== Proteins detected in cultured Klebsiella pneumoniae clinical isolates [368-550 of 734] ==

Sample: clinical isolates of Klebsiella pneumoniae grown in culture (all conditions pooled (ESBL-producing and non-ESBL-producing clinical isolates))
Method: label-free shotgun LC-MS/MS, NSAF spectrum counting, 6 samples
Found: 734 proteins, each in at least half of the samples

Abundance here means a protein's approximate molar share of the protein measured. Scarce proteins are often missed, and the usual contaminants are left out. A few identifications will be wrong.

Symbol,Accession,Protein name,Amount (%),Found in
KPNJ1_04332,A0A0E1CNG2,Nucleoside-specific channel-forming protein tsx (A0A0E1CNG2_KLEPN),0.071,3/6
mtnN,A6T4W3,5'-methylthioadenosine/S-adenosylhomocysteine nucleosidase,0.071,5/6
ybjP,A0A060VMW0,YbjP protein (A0A060VMW0_KLEPN),0.071,3/6
pfkA,A0A087FNB6,ATP-dependent 6-phosphofructokinase (A0A087FNB6_KLEVA),0.07,6/6
panC,A0A0B7GFZ0,Pantothenate synthetase (A0A0B7GFZ0_KLEVA),0.07,6/6
ompK36,F2VN85,OmpC protein (F2VN85_KLEPN),0.07,4/6
AGG09_05950,A0A099PSX1,Protein TolQ (A0A099PSX1_KLEPN),0.07,5/6
thiG,A0A060VD86,Thiazole synthase (A0A060VD86_KLEPN),0.069,6/6
mglB,A0A087FM52,Galactose/glucose ABC transporter substrate-binding protein MglB (A0A087FM52_KLEVA),0.068,6/6
carA,A0A081M2G5,Carbamoyl-phosphate synthase small chain (A0A081M2G5_KLEPN),0.068,6/6
seqA,A0A0B5IUZ2,Negative modulator of initiation of replication (A0A0B5IUZ2_RAOOR),0.068,6/6
mdh,A0A0E1C8C6,Malate dehydrogenase (A0A0E1C8C6_KLEPN),0.068,6/6
yciN,A0A0G3S8Y6,Protein yciN (A0A0G3S8Y6_KLEOX),0.067,3/6
map,A0A060VDB7,Methionine aminopeptidase (A0A060VDB7_KLEPN),0.067,5/6
tig,A0A060VF74,Trigger factor (A0A060VF74_KLEPN),0.067,6/6
pflB,A0A087FRA0,Formate C-acetyltransferase (A0A087FRA0_KLEVA),0.066,6/6
BU230_28280,A0A0J4XSF6,Membrane protein (A0A0J4XSF6_KLEPN),0.066,6/6
fusA,A0A0E1CBM6,Elongation factor G (A0A0E1CBM6_KLEPN),0.066,6/6
purB,A0A163XTS1,Adenylosuccinate lyase (A0A163XTS1_KLEOX),0.066,6/6
B8P98_17120,A0A223UCY2,Uncharacterized protein (A0A223UCY2_9ENTR),0.065,3/6
manB,A0A0B6XKC4,Phosphoglucosamine mutase (A0A0B6XKC4_KLEPN),0.065,5/6
pheS,A0A080T2C7,Phenylalanine--tRNA ligase alpha subunit (A0A080T2C7_KLEPN),0.065,4/6
KPNJ1_04613,A0A0E1CJG9,Pyruvate dehydrogenase E1 component (A0A0E1CJG9_KLEPN),0.065,6/6
tyrS,A0A060VHI2,Tyrosine--tRNA ligase (A0A060VHI2_KLEPN),0.065,6/6
pepD,A0A060VJE3,PepD protein (A0A060VJE3_KLEPN),0.064,6/6
ycdY,A0A087FQI2,Molecular chaperone (A0A087FQI2_KLEVA),0.064,3/6
ompC,A0A155SG61,OmpC porin (A0A155SG61_KLEAE),0.064,3/6
pdxH,A0A2J5QRP0,Pyridoxamine 5'-phosphate oxidase (Fragment) (A0A2J5QRP0_KLEPN),0.064,6/6
pyrG,A0A087FV49,CTP synthase (A0A087FV49_KLEVA),0.064,6/6
KpST82_1815,A0A060VM02,,0.064,5/6
KPNJ1_02094,A0A0E1CCD6,"PTS system, mannose-specific IIAB component (A0A0E1CCD6_KLEPN)",0.064,5/6
yghU,A0A060VRQ2,YghU protein (A0A060VRQ2_KLEPN),0.063,6/6
SM87_04120,A0A0J4XCS9,Uncharacterized protein (A0A0J4XCS9_KLEPN),0.063,3/6
pheS,A0A060VT71,Phenylalanine--tRNA ligase alpha subunit (A0A060VT71_KLEPN),0.063,6/6
trpS,A0A094XQ00,Tryptophan--tRNA ligase (A0A094XQ00_KLEAE),0.063,6/6
yeaG,A0A087FQV8,PrkA family serine protein kinase (A0A087FQV8_KLEVA),0.063,5/6
KpST82_0770,A0A060VIH5,Acetyltransferase component of pyruvate dehydrogenase complex (A0A060VIH5_KLEPN),0.063,6/6
dhaL,A0A060VJY1,DhaL protein (A0A060VJY1_KLEPN),0.063,6/6
KPNJ1_02490,A0A0E1CE08,Outer membrane lipoprotein (A0A0E1CE08_KLEPN),0.063,3/6
glk,A0A087FQE5,Glucokinase (A0A087FQE5_KLEVA),0.063,5/6
xthA,A0A060VP16,XthA protein (A0A060VP16_KLEPN),0.063,6/6
gltI,A0A060VFK4,GltI protein (A0A060VFK4_KLEPN),0.062,6/6
upp,A0A060VQX2,Uracil phosphoribosyltransferase (A0A060VQX2_KLEPN),0.062,4/6
KPNJ1_03303,A0A0E1CK69,Acid phosphatase (A0A0E1CK69_KLEPN),0.062,3/6
AGG09_04400,A0A0W8AT71,DUF1311 domain-containing protein (A0A0W8AT71_KLEPN),0.062,3/6
aspS,A0A060VSN2,Aspartate--tRNA ligase (A0A060VSN2_KLEPN),0.061,6/6
AGG09_24890,A0A086II38,Fructosamine kinase (A0A086II38_KLEPN),0.061,4/6
agp_2,A0A0C7KKB2,Glucose-1-phosphatase (A0A0C7KKB2_KLEPN),0.061,5/6
msrA,A0A0B5IP62,Peptide methionine sulfoxide reductase MsrA (A0A0B5IP62_RAOOR),0.061,5/6
deoC,A0A060VDQ0,Deoxyribose-phosphate aldolase (A0A060VDQ0_KLEPN),0.061,6/6
nuoI,A0A087FIN0,NADH-quinone oxidoreductase subunit I (A0A087FIN0_KLEVA),0.061,6/6
fabI,A0A0B7G7A4,Enoyl-[acyl-carrier-protein] reductase,0.06,5/6
pdhC,A0A0C7KIV2,Dihydrolipoamide acetyltransferase component of pyruvate dehydrogenase complex (A0A0C7KIV2_KLEPN),0.06,5/6
ysgA,A6TGL0,Putative dienelactone hydrolase (A6TGL0_KLEP7),0.06,6/6
AGG09_16735,A0A086IV64,PTS IIA-like nitrogen regulatory protein PtsN (A0A086IV64_KLEPN),0.06,4/6
purK,A0A087FUB0,N5-carboxyaminoimidazole ribonucleotide synthase (A0A087FUB0_KLEVA),0.06,5/6
KPNJ1_02305,A0A0E1CDI0,5-methyltetrahydropteroyltriglutamate--homocysteine methyltransferase (A0A0E1CDI0_KLEPN),0.059,4/6
efeO,A0A081IQD2,Ferrous iron transporter (A0A081IQD2_KLEPN),0.059,6/6
malE,A0A0B5IFJ8,Maltodextrin-binding protein (A0A0B5IFJ8_RAOOR),0.059,6/6
pckA,A0A085DCG7,Phosphoenolpyruvate carboxykinase (ATP) (A0A085DCG7_KLEPN),0.059,6/6
accC,A0A060VKI3,AccC protein (A0A060VKI3_KLEPN),0.059,6/6
pgm,A0A060VFF5,Pgm protein (A0A060VFF5_KLEPN),0.059,6/6
gltX,A0A085DP01,Glutamate--tRNA ligase (A0A085DP01_KLEPN),0.058,6/6
pykA,A0A081IIM2,Pyruvate kinase (A0A081IIM2_KLEPN),0.058,6/6
ackA,A0A087FJ69,Acetate kinase (A0A087FJ69_KLEVA),0.058,6/6
TE10_19485,A0A0B5J040,Fructose-bisphosphate aldolase (A0A0B5J040_RAOOR),0.057,5/6
dppA_1,A0A086ILH7,ABC transporter substrate-binding protein (A0A086ILH7_KLEPN),0.056,6/6
thiM,A0A0C7K8W4,Hydroxyethylthiazole kinase (A0A0C7K8W4_KLEPN),0.056,6/6
fusA,A0A087FT90,Elongation factor G (A0A087FT90_KLEVA),0.056,5/6
CP995_13130,A0A2A5PRX8,Cof-type HAD-IIB family hydrolase (A0A2A5PRX8_KLEPN),0.056,5/6
dkgA,A0A094XAH7,"2,5-didehydrogluconate reductase DkgA (A0A094XAH7_KLEAE)",0.056,6/6
rimP,A0A060VKB8,Ribosome maturation factor RimP (A0A060VKB8_KLEPN),0.056,3/6
TE10_09615,A0A0B5IV27,Galactose-1-phosphate uridylyltransferase (A0A0B5IV27_RAOOR),0.056,5/6
ftsZ,A0A087FUX2,Cell division protein FtsZ (A0A087FUX2_KLEVA),0.056,6/6
suhB,A0A060VIW4,Inositol-1-monophosphatase (A0A060VIW4_KLEPN),0.056,5/6
hisG,A0A087FJ15,ATP phosphoribosyltransferase (A0A087FJ15_KLEVA),0.056,6/6
clpX,A0A060VLH3,ATP-dependent Clp protease ATP-binding subunit ClpX (A0A060VLH3_KLEPN),0.054,6/6
proQ,A0A0B5IN16,RNA chaperone ProQ (A0A0B5IN16_RAOOR),0.054,6/6
ydgH,A0A0G3S704,Protein ydgH (A0A0G3S704_KLEOX),0.054,5/6
gshB,A0A0B5IYY5,Glutathione synthetase (A0A0B5IYY5_RAOOR),0.053,6/6
fabD,A0A060VLY5,Malonyl CoA-acyl carrier protein transacylase (A0A060VLY5_KLEPN),0.053,6/6
murA,A0A087FVY3,UDP-N-acetylglucosamine 1-carboxyvinyltransferase (A0A087FVY3_KLEVA),0.052,5/6
pspA,A0A087FH02,Regulatory protein for phage-shock-protein operon (A0A087FH02_KLEVA),0.052,6/6
KPNJ1_00407,A0A0E1CC47,MukF protein (A0A0E1CC47_KLEPN),0.052,4/6
pepQ,A0A060VJ23,Xaa-Pro dipeptidase (A0A060VJ23_KLEPN),0.052,5/6
ybgF,A0A0B7GDY4,Cell division coordinator CpoB (A0A0B7GDY4_KLEVA),0.052,4/6
KPNJ1_01629,A0A0E1CB40,Aspartate-semialdehyde dehydrogenase (A0A0E1CB40_KLEPN),0.052,6/6
ffh,A0A087FS27,Signal recognition particle protein (A0A087FS27_KLEVA),0.052,6/6
VW41_01180,A0A0D5WNW7,S-transferase (A0A0D5WNW7_9ENTR),0.052,5/6
KPNJ1_01661,A0A0E1CB37,Aminotransferase yfbQ (A0A0E1CB37_KLEPN),0.051,5/6
apt,A0A0D1KBL2,Adenine phosphoribosyltransferase (A0A0D1KBL2_KLEAE),0.051,5/6
B1727_24205,A0A231WKP5,Uncharacterized protein (A0A231WKP5_KLEPN),0.051,3/6
nusA,A0A087FVW3,Transcription termination/antitermination protein NusA (A0A087FVW3_KLEVA),0.051,5/6
dnaJ,A0A0B5IGN4,Chaperone protein DnaJ (A0A0B5IGN4_RAOOR),0.05,6/6
kdsA,A0A087FI48,2-dehydro-3-deoxyphosphooctonate aldolase (A0A087FI48_KLEVA),0.049,6/6
pdxJ,A0A060VPC7,Pyridoxine 5'-phosphate synthase (A0A060VPC7_KLEPN),0.049,6/6
gdhA_2,A0A060VIF0,Glutamate dehydrogenase (A0A060VIF0_KLEPN),0.049,6/6
lpd,A0A0C7KEF2,Dihydrolipoyl dehydrogenase (A0A0C7KEF2_KLEPN),0.049,4/6
pyrG,A0A0E1C9H6,CTP synthase (A0A0E1C9H6_KLEPN),0.049,6/6
glyS,A0A0E1C7D3,Glycine--tRNA ligase beta subunit (A0A0E1C7D3_KLEPN),0.049,6/6
acoC,A0A0B7GFM7,Dihydrolipoamide acetyltransferase component of pyruvate dehydrogenase complex (A0A0B7GFM7_KLEVA),0.049,4/6
purB,A0A060VGU6,Adenylosuccinate lyase (A0A060VGU6_KLEPN),0.048,6/6
dhaD,A0A060VQB6,DhaD protein (A0A060VQB6_KLEPN),0.048,6/6
argD,A0A086ILQ7,Acetylornithine/succinyldiaminopimelate aminotransferase (A0A086ILQ7_KLEPN),0.048,5/6
yhbS,A0A0B7GIY7,N-acetyltransferase (A0A0B7GIY7_KLEVA),0.048,3/6
galM,A0A060VLQ1,Aldose 1-epimerase (A0A060VLQ1_KLEPN),0.048,4/6
kbl,A0A086IFT2,2-amino-3-ketobutyrate coenzyme A ligase (A0A086IFT2_KLEPN),0.048,5/6
gnd,A0A024GW60,"6-phosphogluconate dehydrogenase, decarboxylating (A0A024GW60_KLEPN)",0.048,5/6
dsbA,B5XZJ6,Thiol:disulfide interchange protein (B5XZJ6_KLEP3),0.047,5/6
ybbN,A0A060VFG5,YbbN protein (A0A060VFG5_KLEPN),0.047,6/6
greA,A0A094ZF05,Transcription elongation factor GreA (A0A094ZF05_KLEAE),0.047,3/6
aroB,A0A086IJZ8,3-dehydroquinate synthase (A0A086IJZ8_KLEPN),0.047,5/6
fruR,A0A060VIL2,FruR protein (A0A060VIL2_KLEPN),0.047,6/6
artJ,A0A087FSS8,Arginine ABC transporter substrate-binding protein (A0A087FSS8_KLEVA),0.046,6/6
pgi,A0A060VEY6,Glucose-6-phosphate isomerase (A0A060VEY6_KLEPN),0.046,5/6
proS,A0A060VJ11,Proline--tRNA ligase (A0A060VJ11_KLEPN),0.046,6/6
TE10_20775,A0A0B5J0T6,Phosphoenolpyruvate-protein phosphotransferase (A0A0B5J0T6_RAOOR),0.046,6/6
TE10_20050,A0A0B5IJQ0,Membrane protein (A0A0B5IJQ0_RAOOR),0.046,4/6
yjjK,A0A0B7GGD7,Fused putative transporter subunits of ABC superfamily: ATP-binding components (A0A0B7GGD7_KLEVA),0.046,6/6
TE10_23695,A0A0B5ILG4,Metalloprotease (A0A0B5ILG4_RAOOR),0.046,4/6
yoaD_1,A0A081LVI8,Oxidoreductase (A0A081LVI8_KLEPN),0.045,6/6
udp,A0A060VHE6,Uridine phosphorylase (A0A060VHE6_KLEPN),0.045,5/6
lsrF,A0A060VQC7,"3-hydroxy-5-phosphonooxypentane-2,4-dione thiolase (A0A060VQC7_KLEPN)",0.045,5/6
pyrD,A0A060VGF4,Dihydroorotate dehydrogenase (quinone) (A0A060VGF4_KLEPN),0.045,6/6
aceE,A0A0D1KIK4,Pyruvate dehydrogenase E1 component (A0A0D1KIK4_KLEAE),0.045,6/6
KPNJ1_02683,A0A0E1CID8,Hydroxymethylpyrimidine-binding protein (A0A0E1CID8_KLEPN),0.045,5/6
TE10_10505,A0A0B5IVG6,Aminotransferase (A0A0B5IVG6_RAOOR),0.044,6/6
argR,A0A087FW29,Arginine repressor (A0A087FW29_KLEVA),0.044,3/6
gdhA,A0A087FQT4,Glutamate dehydrogenase (A0A087FQT4_KLEVA),0.044,6/6
pta,A0A087FJ70,Phosphate acetyltransferase (A0A087FJ70_KLEVA),0.043,6/6
malE,A0A0B7GG08,Maltodextrin-binding protein (A0A0B7GG08_KLEVA),0.043,6/6
KPNJ1_01574,A0A0E1CAW5,Phosphoenolpyruvate-protein phosphotransferase (A0A0E1CAW5_KLEPN),0.043,6/6
purD,A0A0C7KFI0,Phosphoribosylamine--glycine ligase (A0A0C7KFI0_KLEPN),0.043,5/6
nuoC,A0A0B5IJS9,NADH-quinone oxidoreductase subunit C/D (A0A0B5IJS9_RAOOR),0.043,6/6
proQ,A0A0B7G3A6,RNA chaperone ProQ (A0A0B7G3A6_KLEVA),0.043,4/6
KPNJ1_05169,A0A0E1CQH8,Maltodextrin-binding protein (A0A0E1CQH8_KLEPN),0.042,6/6
zwf,A0A0B7G3T0,Glucose-6-phosphate 1-dehydrogenase (A0A0B7G3T0_KLEVA),0.042,6/6
KPNJ1_00125,A0A0E1C753,Protein yicC (A0A0E1C753_KLEPN),0.042,6/6
tkt,A0A099PJU0,Transketolase (A0A099PJU0_KLEPN),0.042,5/6
puuE,A0A0B7G614,"GABA aminotransferase, PLP-dependent (A0A0B7G614_KLEVA)",0.042,6/6
folD,A0A060VK06,Bifunctional protein FolD (A0A060VK06_KLEPN),0.042,4/6
hisS,A0A060VJ38,Histidine--tRNA ligase (A0A060VJ38_KLEPN),0.041,6/6
manZ_1,A0A081LVS1,Mannose permease IID component (A0A081LVS1_KLEPN),0.041,4/6
TE10_12885,A0A0B5IKD7,Porin (A0A0B5IKD7_RAOOR),0.041,4/6
SR38_12710,A0A0D1MRI7,ABC transporter ATP-binding protein (A0A0D1MRI7_KLEAE),0.04,6/6
ybgI,A0A060VFE8,YbgI protein (A0A060VFE8_KLEPN),0.04,4/6
VW41_23110,A0A0D5X1B3,Membrane protein (A0A0D5X1B3_9ENTR),0.04,4/6
ureG,R4YE37,Urease accessory protein UreG (R4YE37_KLEPR),0.04,3/6
trxB,A0A060VG65,Thioredoxin reductase (A0A060VG65_KLEPN),0.039,6/6
kdgR,A0A087FRU8,DNA-binding transcriptional regulator KdgR (A0A087FRU8_KLEVA),0.039,5/6
ispG,A0A087FSD8,4-hydroxy-3-methylbut-2-en-1-yl diphosphate synthase (flavodoxin) (A0A087FSD8_KLEVA),0.039,6/6
pyrB,A0A060VJE1,Aspartate carbamoyltransferase (A0A060VJE1_KLEPN),0.039,6/6
tdh,A0A0B5IK05,L-threonine 3-dehydrogenase (A0A0B5IK05_RAOOR),0.039,4/6
acrA,A0A060VFF2,AcrA protein (A0A060VFF2_KLEPN),0.039,6/6
BJF97_31310,A0A1D8K3H5,TonB-dependent copper receptor (A0A1D8K3H5_9ENTR),0.039,5/6
rcsF,A0A087FHN6,Outer membrane lipoprotein RcsF (A0A087FHN6_KLEVA),0.039,3/6
aceA,A0A060VEX9,AceA protein (A0A060VEX9_KLEPN),0.039,5/6
poxB,A0A060VGB0,PoxB protein (A0A060VGB0_KLEPN),0.039,4/6
bamC,A0A060VQW5,Outer membrane protein assembly factor BamC (A0A060VQW5_KLEPN),0.039,5/6
iscS,A0A060VR06,Cysteine desulfurase IscS (A0A060VR06_KLEPN),0.038,6/6
lysS,A0A087FPQ5,Lysine--tRNA ligase (A0A087FPQ5_KLEVA),0.038,4/6
dat,A0A060VHM5,Dat protein (A0A060VHM5_KLEPN),0.038,6/6
hsdM,A0A145ZUH1,Type I restriction-modification protein subunit M (A0A145ZUH1_KLEAE),0.038,5/6
nuoF,A0A087FIM7,NADH-quinone oxidoreductase subunit F (A0A087FIM7_KLEVA),0.038,6/6
yedD,A6TB72,Uncharacterized protein (A6TB72_KLEP7),0.038,3/6
lacZ,A0A0B7GFD8,Beta-galactosidase (A0A0B7GFD8_KLEVA),0.037,5/6
narL,A0A087FJ89,DNA-binding response regulator in two-component regulatory system with NarX (Or NarQ) (A0A087FJ89_KLEVA),0.036,3/6
nfnB,A0A060VKN4,NfnB protein (A0A060VKN4_KLEPN),0.036,4/6
fbp,A0A087FSL3,"Fructose-1,6-bisphosphatase class 1 (A0A087FSL3_KLEVA)",0.036,5/6
hisJ,A0A087FJ81,Histidine ABC transporter substrate-binding protein HisJ (A0A087FJ81_KLEVA),0.036,4/6
tal2,A0A060VIV9,Transaldolase (A0A060VIV9_KLEPN),0.036,5/6
gcvP,A0A060VKB7,Glycine dehydrogenase (decarboxylating) (A0A060VKB7_KLEPN),0.036,5/6
dut,A0A087FLS0,Deoxyuridine 5'-triphosphate nucleotidohydrolase (A0A087FLS0_KLEVA),0.036,3/6
aspA,A0A0B7GHH8,Aspartate ammonia-lyase (A0A0B7GHH8_KLEVA),0.035,3/6
pheT,A0A060VL62,Phenylalanine--tRNA ligase beta subunit (A0A060VL62_KLEPN),0.035,6/6
katE,A0A060VH86,Catalase (A0A060VH86_KLEPN),0.035,6/6
pduE,A0A060VIF7,PduE protein (A0A060VIF7_KLEPN),0.035,3/6
tig,W9B5C7,Trigger factor (W9B5C7_KLEPN),0.035,3/6
qor,A0A087FPK9,"Quinone oxidoreductase, NADPH-dependent (A0A087FPK9_KLEVA)",0.035,5/6
bipA,A0A087FN26,GTP-binding protein (A0A087FN26_KLEVA),0.035,5/6
cysS,A0A060VFE7,Cysteine--tRNA ligase (A0A060VFE7_KLEPN),0.035,6/6
W1DYC3,W1DYC3,Tyrosine-protein kinase Wzc (W1DYC3_KLEPN),0.034,4/6
budB,A0A060VP35,BudB protein (A0A060VP35_KLEPN),0.034,5/6